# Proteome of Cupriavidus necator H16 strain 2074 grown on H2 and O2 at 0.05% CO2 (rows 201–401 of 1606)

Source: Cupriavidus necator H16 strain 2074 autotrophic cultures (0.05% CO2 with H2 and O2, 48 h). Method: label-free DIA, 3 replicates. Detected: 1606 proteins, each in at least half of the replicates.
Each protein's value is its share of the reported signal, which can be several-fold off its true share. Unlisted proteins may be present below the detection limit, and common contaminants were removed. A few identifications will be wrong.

| rank | gene name | accession | description | amount (ppm) |
| --- | --- | --- | --- | --- |
| 201 | H16_A2592 | Q0K8J6 | Ferredoxin--NADP reductase 2 | 930 |
| 202 | H16_A1331 | Q0KC00 | Succinyl-CoA:3-ketoacid-coenzyme A transferase subunit A | 930 |
| 203 | rplR | Q0K635 | Large ribosomal subunit protein uL18 | 920 |
| 204 | rplW | Q0K621 | Large ribosomal subunit protein uL23 | 920 |
| 205 | purF | Q0K8I2 | Amidophosphoribosyltransferase | 920 |
| 206 | accC1 | Q0KF85 | Biotin carboxylase | 910 |
| 207 | H16_A1046 | Q0KCT3 | Putative Zn-dependent oxidoreductase | 900 |
| 208 | rpsH | Q0K633 | Small ribosomal subunit protein uS8 | 900 |
| 209 | H16_B2351 | Q0JYP1 | Short-chain dehydrogenase of various substrate specificities | 900 |
| 210 | H16_A0935 | Q0KD40 | ABC-type transporter, periplasmic component | 890 |
| 211 | H16_B1980 | Q0JZR2 | Indolepyruvate ferredoxin oxidoreductase | 890 |
| 212 | lysC | Q0KCA5 | Aspartokinase | 890 |
| 213 | rplK | Q0K602 | Large ribosomal subunit protein uL11 | 870 |
| 214 | gyrA | Q0KDI5 | DNA gyrase subunit A | 860 |
| 215 | H16_A2901 | Q0K7P4 | Glycosyltransferase | 860 |
| 216 | mmsA3 | Q0K1Z2 | Methylmalonate-semialdehyde dehydrogenase | 860 |
| 217 | H16_A0195 | Q0KF74 | Putative GTPase (G3E family) | 850 |
| 218 | fixB | Q0KDF9 | Electron transfer flavoprotein alpha subunit | 850 |
| 219 | ldcC | Q0K7L5 | Arginine/lysine/ornithine decarboxylase | 850 |
| 220 | H16_A3630 | Q0K5N4 | ABC-type transporter, periplasmic component: HAAT family | 840 |
| 221 | H16_A2383 | Q0K943 | ABC-type transporter, periplasmic component | 840 |
| 222 | glpCD | Q0KEI0 | Dehydrogenase (FAD/FMN-containing) and Fe-S oxidoreductase (Two domain protein) | 830 |
| 223 | phaC | P23608 | Poly(3-hydroxyalkanoate) polymerase subunit PhaC | 830 |
| 224 | argD | Q0K7C1 | Acetylornithine aminotransferase | 830 |
| 225 | ahcY | Q0KF25 | Adenosylhomocysteinase | 820 |
| 226 | H16_A2896 | Q0K7P9 | NAD dependent sugar epimerase | 820 |
| 227 | rpe2 | Q04539 | Ribulose-phosphate 3-epimerase 2 | 820 |
| 228 | rpsM | Q0K642 | Small ribosomal subunit protein uS13 | 820 |
| 229 | qcrC | Q0K6A7 | Ubiquinol-cytochrome c reductase, cytochrome c1 | 820 |
| 230 | mreB | Q0KFF6 | Cell shape-determining protein MreB | 810 |
| 231 | hslU | Q0KF69 | ATP-dependent protease ATPase subunit HslU | 810 |
| 232 | acpP | Q0K8M2 | Acyl carrier protein | 800 |
| 233 | fixC | Q0KC07 | Electron transfer flavoprotein-ubiquinone oxidoreductase | 800 |
| 234 | PHG027 | Q7WXT9 | Fructose-bisphosphatase | 790 |
| 235 | rpmB | Q0K7B2 | Large ribosomal subunit protein bL28 | 790 |
| 236 | sspA | Q0K6A8 | Stringent starvation protein A (Glutathione S-transferase) | 780 |
| 237 | trpS | Q0KEA6 | Tryptophan--tRNA ligase | 780 |
| 238 | lysS | Q0KCG3 | Lysine--tRNA ligase | 780 |
| 239 | folD | Q0KBW5 | Bifunctional protein FolD | 780 |
| 240 | ftsZ | Q0K6M9 | Cell division protein FtsZ | 780 |
| 241 | hflC1 | Q0K970 | Protein HflC | 780 |
| 242 | hpd | Q0K2A0 | 4-Hydroxyphenylpyruvate dioxygenase | 780 |
| 243 | efp | Q0K8N9 | Elongation factor P | 770 |
| 244 | H16_A0592 | Q0KE31 | Probable extra-cytoplasmic solute receptor | 770 |
| 245 | pepN | Q0KCX9 | Aminopeptidase N | 770 |
| 246 | rpsR | Q0K9E7 | Small ribosomal subunit protein bS18 | 770 |
| 247 | H16_A1205 | Q0KCC5 | Outer membrane protein assembly factor BamC | 760 |
| 248 | hoxY | P22319 | NAD-reducing hydrogenase HoxS subunit delta | 750 |
| 249 | cbbZC | P40852 | Phosphoglycolate phosphatase, chromosomal | 750 |
| 250 | purM | Q0K769 | Phosphoribosylformylglycinamidine cyclo-ligase | 750 |
| 251 | atpG | Q0K5M6 | ATP synthase gamma chain | 740 |
| 252 | rpoD1 | Q0K867 | RNA polymerase sigma factor RpoD | 740 |
| 253 | glnS | Q0K808 | Glutamine--tRNA ligase | 730 |
| 254 | secB | Q0KET5 | Protein-export protein SecB | 730 |
| 255 | nuoF | Q0KCS5 | NADH-quinone oxidoreductase subunit F | 720 |
| 256 | dcp | Q0KBW6 | Oligopeptidase A | 720 |
| 257 | ychF | Q0K6G9 | Ribosome-binding ATPase YchF | 720 |
| 258 | katE1 | Q0K737 | Catalase | 710 |
| 259 | ctaC | Q0KES8 | Cytochrome c oxidase subunit 2 | 700 |
| 260 | hldD | Q0KDH0 | ADP-L-glycero-D-manno-heptose-6-epimerase | 700 |
| 261 | H16_A2820 | Q0K7X3 | Uncharacterized conserved protein | 700 |
| 262 | argS | Q0KFB0 | Arginine--tRNA ligase | 690 |
| 263 | rpe1 | P40117 | Ribulose-phosphate 3-epimerase 1 | 680 |
| 264 | rpe | Q0K6I5 | Ribulose-phosphate 3-epimerase | 680 |
| 265 | rplP | Q0K626 | Large ribosomal subunit protein uL16 | 680 |
| 266 | metY2 | Q0JZ13 | O-Acetylhomoserine sulfhydrylase | 680 |
| 267 | rplY | Q0KEP9 | Large ribosomal subunit protein bL25 | 680 |
| 268 | livK1 | Q0K8G3 | ABC-type transporter, periplasmic component: HAAT family | 680 |
| 269 | hmgA | Q0K0L8 | Homogentisate 1,2-dioxygenase | 670 |
| 270 | H16_A3731 | Q0K5D4 | Outer membrane efflux protein | 670 |
| 271 | ppiB | Q0KCB2 | Peptidyl-prolyl cis-trans isomerase | 670 |
| 272 | cpaF3 | Q0KCZ5 | Flp pilus assembly ATPase CpaF | 660 |
| 273 | dnaN | Q0KFR7 | Beta sliding clamp | 660 |
| 274 | rplI | Q0K9E8 | Large ribosomal subunit protein bL9 | 660 |
| 275 | manB2 | Q0K7R0 | Phosphomannomutase | 660 |
| 276 | argJ | Q0K6N4 | Arginine biosynthesis bifunctional protein ArgJ | 650 |
| 277 | clpX | Q0KBK3 | ATP-dependent Clp protease ATP-binding subunit ClpX | 650 |
| 278 | cbxXP | Q04540 | Protein CbxX, plasmid | 650 |
| 279 | H16_A2977 | Q0K7G8 | Predicted periplasmic or secreted protein | 650 |
| 280 | rplU | Q0K6P4 | Large ribosomal subunit protein bL21 | 650 |
| 281 | topB | Q0K5G1 | DNA topoisomerase | 640 |
| 282 | H16_A2270 | Q0K9F4 | Predicted ATPase related to phosphate starvation-inducible protein PhoH | 630 |
| 283 | H16_A3676 | Q0K5I8 | Large extracellular alpha-helicalprotein | 630 |
| 284 | paaH1 | Q0KEY8 | 3-Hydroxyacyl-CoA dehydrogenase | 630 |
| 285 | H16_A0759 | Q0KDL4 | ABC-type transporter, periplasmic component: FeTfamily | 630 |
| 286 | gabD3 | Q0K100 | Succinate-semialdehyde dehydrogenase (NADP+) | 630 |
| 287 | H16_B0509 | Q0K3W8 | Outer membrane receptor, TonB dependent | 630 |
| 288 | gudB | Q0KBX7 | Glutamate dehydrogenase | 630 |
| 289 | H16_A2330 | Q0K995 | ABC-type transporter, periplasmic component: CUT1 family | 630 |
| 290 | htpX1 | Q0K9K3 | Zn-dependent protease with chaperone function | 620 |
| 291 | hemL | Q0KDN9 | Glutamate-1-semialdehyde 2,1-aminomutase | 610 |
| 292 | H16_A2560 | Q0K8M8 | Periplasmic serine endoprotease DegP-like | 610 |
| 293 | fdhA1 | Q0K7K8 | Formate dehydrogenase alpha subunit (Fe4S4 domain) | 610 |
| 294 | pyrB | Q0K7N2 | Aspartate carbamoyltransferase catalytic subunit | 610 |
| 295 | atpF | Q0K5M3 | ATP synthase subunit b | 610 |
| 296 | ompW2 | Q0K538 | Porin, OmpW family | 600 |
| 297 | dapA | Q0KCC6 | 4-hydroxy-tetrahydrodipicolinate synthase | 600 |
| 298 | H16_A0816 | Q0KDF8 | Acyl-CoA dehydrogenase | 600 |
| 299 | H16_A0931 | Q0KD44 | Dehydrogenase with different specificities (Related to short-chain alcohol dehydrogenases) | 590 |
| 300 | smc | Q0KA09 | Chromosome partition protein Smc | 590 |
| 301 | tolB | Q0K7W5 | Tol-Pal system protein TolB | 590 |
| 302 | pyrH | Q0KA18 | Uridylate kinase | 590 |
| 303 | adhC | Q0K1Y8 | S-(hydroxymethyl)glutathione dehydrogenase | 590 |
| 304 | cphA | Q0KDK0 | Cyanophycin synthetase | 590 |
| 305 | fabF | Q0K8M3 | 3-oxoacyl-[acyl-carrier-protein] synthase 2 | 590 |
| 306 | thrA | Q0K9F8 | Homoserine dehydrogenase | 590 |
| 307 | qcrB | Q0K6A6 | Cytochrome b | 580 |
| 308 | leuA | Q0KCT8 | 2-isopropylmalate synthase | 580 |
| 309 | galU | Q0K840 | UTP--glucose-1-phosphate uridylyltransferase | 570 |
| 310 | glyS | Q0KEA0 | Glycine--tRNA ligase beta subunit | 570 |
| 311 | H16_A0946 | Q0KD30 | Rick_17kDa_Anti domain-containing protein | 570 |
| 312 | rplV | Q0K624 | Large ribosomal subunit protein uL22 | 570 |
| 313 | ilvD | Q0K4J3 | Dihydroxy-acid dehydratase | 570 |
| 314 | H16_A0496 | Q0KEC5 | DUF5666 domain-containing protein | 560 |
| 315 | H16_A3341 | Q0K6G1 | LIPOPROTEIN | 560 |
| 316 | fadD3 | Q0K6K9 | Long-chain-fatty-acid-CoA ligase | 560 |
| 317 | thiC | Q0KF34 | Phosphomethylpyrimidine synthase | 550 |
| 318 | rpsJ | Q0K613 | Small ribosomal subunit protein uS10 | 550 |
| 319 | H16_A2220 | Q0K9K4 | Universal stress protein, UspA family | 540 |
| 320 | tldD | Q0KCK6 | Microcin-processing peptidase 2 | 540 |
| 321 | leuS | Q0K707 | Leucine--tRNA ligase | 540 |
| 322 | thrS | Q0KBZ3 | Threonine--tRNA ligase | 540 |
| 323 | acrB7b | Q0K5D5 | Efflux pump membrane transporter | 530 |
| 324 | aroA | Q0KDH9 | 3-phosphoshikimate 1-carboxyvinyltransferase | 530 |
| 325 | rplM | Q0KED9 | Large ribosomal subunit protein uL13 | 530 |
| 326 | H16_A1212 | Q0KCB8 | PPK2 domain-containing protein | 530 |
| 327 | ivd1 | Q0KFA2 | Isovaleryl-CoA dehydrogenase | 530 |
| 328 | argH | Q0K7M0 | Argininosuccinate lyase | 530 |
| 329 | H16_B2202 | Q0JZ40 | Penicillin-binding protein activator LpoB | 530 |
| 330 | fabG | Q0K8M1 | 3-oxoacyl-[acyl-carrier-protein] reductase | 530 |
| 331 | H16_A0177 | Q0KF92 | Carboxyltransferase | 530 |
| 332 | purC | Q0KE53 | Phosphoribosylaminoimidazole-succinocarboxamide synthase | 530 |
| 333 | pyk1 | Q0KE55 | Pyruvate kinase | 530 |
| 334 | leuC3 | Q0K8G8 | 3-isopropylmalate dehydratase large subunit | 510 |
| 335 | pepQ | Q0KEB5 | Peptidase D ( Xaa-Pro aminopeptidase) | 510 |
| 336 | rpsF | Q0K9E5 | Small ribosomal subunit protein bS6 | 500 |
| 337 | H16_A3231 | Q0K6R5 | AAA domain-containing protein | 500 |
| 338 | H16_A0157 | Q0KFB2 | DUF883 domain-containing protein | 500 |
| 339 | H16_A0179 | Q0KF90 | Enoyl-CoA hydratase/carnithine racemase | 500 |
| 340 | trpB | Q0K8H5 | Tryptophan synthase beta chain | 500 |
| 341 | metK | Q0KF39 | S-adenosylmethionine synthase | 500 |
| 342 | pgk | Q0KE56 | Phosphoglycerate kinase | 500 |
| 343 | rpsS | Q0K623 | Small ribosomal subunit protein uS19 | 500 |
| 344 | H16_A1463 | Q0KBM3 | Response regulator, OmpR-family | 490 |
| 345 | gatB | Q0KFG1 | Aspartyl/glutamyl-tRNA(Asn/Gln) amidotransferase subunit B | 490 |
| 346 | argC1 | Q0KF49 | N-acetyl-gamma-glutamyl-phosphate reductase | 490 |
| 347 | H16_A1099 | Q0KCN1 | Predicted aminoglycoside phosphotransferase | 490 |
| 348 | cbbZP | P40853 | Phosphoglycolate phosphatase, plasmid | 490 |
| 349 | hypB2 | Q7WXM8 | Hydrogenase maturation factor HypB | 490 |
| 350 | H16_A3330 | Q0K6H2 | Alcohol dehydrogenase | 490 |
| 351 | H16_A1104 | Q0KCM6 | Aspartate/tyrosine/aromatic aminotransferase | 490 |
| 352 | yidC | Q0K5C1 | Membrane protein insertase YidC | 490 |
| 353 | nrdD | Q79IN1 | Anaerobic class III ribonucleotide reductase | 490 |
| 354 | rplQ | Q0K646 | Large ribosomal subunit protein bL17 | 480 |
| 355 | dadA1 | Q0KDF7 | D-amino acid dehydrogenase | 480 |
| 356 | hisC | Q0K688 | Histidinol-phosphate aminotransferase | 480 |
| 357 | H16_A1211 | Q0KCB9 | Universal stress protein, UspA family | 480 |
| 358 | tpx | Q0K6X1 | Thiol peroxidase | 480 |
| 359 | H16_A0198 | Q0KF71 | Probable extra-cytoplasmic solute receptor | 480 |
| 360 | aptA | Q0KEZ8 | Omega-amino acid-pyruvate aminotransferase | 480 |
| 361 | fahA | Q0K0L9 | Fumarylacetoacetase | 480 |
| 362 | iscS | Q0KCH2 | Cysteine desulfurase IscS | 470 |
| 363 | H16_A3600 | Q0K5R3 | 2-Hydroxy-3-oxopropionate reductase | 470 |
| 364 | H16_A0475 | Q0KEE6 | ABC-type transporter, ATPase component: PAAT family | 470 |
| 365 | carA | Q0K8X8 | Carbamoyl-phosphate synthase small chain | 460 |
| 366 | lpxA | Q0KA28 | Acyl-[acyl-carrier-protein]--UDP-N-acetylglucosamine O-acyltransferase | 460 |
| 367 | H16_B0227 | Q0K4P6 | H-NS-like DNA-binding protein | 460 |
| 368 | H16_A3729 | Q0K5D6 | Acriflavin resistance protein A | 460 |
| 369 | acnM | Q0KAG3 | Aconitate hydratase | 460 |
| 370 | ilvE | Q0KE61 | Branched-chain-amino-acid aminotransferase | 460 |
| 371 | nusG | Q0K601 | Transcription termination/antitermination protein NusG | 460 |
| 372 | gshA | Q0KEU8 | Gamma-glutamate-cysteine ligase | 460 |
| 373 | fabH | Q0K8L9 | Beta-ketoacyl-[acyl-carrier-protein] synthase III | 460 |
| 374 | rpsP | Q0KD81 | Small ribosomal subunit protein bS16 | 460 |
| 375 | H16_A1118 | Q0KCL2 | MoxR-like ATPase | 460 |
| 376 | H16_A3577 | Q0K5T6 | Predicted periplasmic or secreted lipoprotein | 460 |
| 377 | H16_A0473 | Q0KEE8 | ABC-type transporter, permease component: PAAT family | 450 |
| 378 | H16_A1399 | Q0KBT6 | ABC-type transporter, periplasmic component | 450 |
| 379 | coaD | Q0KEQ3 | Phosphopantetheine adenylyltransferase | 450 |
| 380 | prpC1 | Q0KAG4 | Citrate synthase | 440 |
| 381 | H16_A3233 | Q0K6R3 | DGQHR domain-containing protein | 440 |
| 382 | atpC | Q0K5M8 | ATP synthase epsilon chain | 440 |
| 383 | rpsU | Q0K8I8 | 30S ribosomal protein S21 | 440 |
| 384 | H16_B1182 | Q0K201 | Metallo-beta-lactamase | 440 |
| 385 | ppa | Q0KDM7 | Inorganic pyrophosphatase | 430 |
| 386 | copC | Q0JZ59 | Copper resistance protein C | 430 |
| 387 | yajC | Q0K732 | Sec translocon accessory complex subunit YajC | 430 |
| 388 | H16_A1372 | Q0KBW3 | Response regulator, NarL-family | 430 |
| 389 | H16_A0750 | Q0KDM3 | Nitrogen regulatory protein PII | 420 |
| 390 | rlmD | Q0K956 | 23S rRNA (uracil(1939)-C(5))-methyltransferase RlmD | 420 |
| 391 | hoxC | Q79IP6 | Regulatory | 420 |
| 392 | pcaCD | Q0JYV4 | 3-Oxoadipate enol-lactone hydrolase/4-carboxymuconolactone decarboxylase | 420 |
| 393 | H16_A0443 | Q0KEH8 | ABC-type transporter, ATPase and permease components | 420 |
| 394 | PHG287 | Q7WX55 | Histone-like protein | 420 |
| 395 | H16_A2790 | Q0K802 | Peptidyl-prolyl cis-trans isomerase | 420 |
| 396 | cphA' | Q0KDJ9 | Cyanophycin synthetase | 420 |
| 397 | sun1 | Q0K7A5 | tRNA and rRNA cytosine-C5-methylase | 410 |
| 398 | parC | Q0K8C4 | DNA topoisomerase 4 subunit A | 410 |
| 399 | pyrX | Q0K7N3 | Dihydroorotase | 410 |
| 400 | selO | Q0KBH1 | Protein adenylyltransferase SelO | 410 |
| 401 | hflC2 | Q0K969 | Protein HflK | 410 |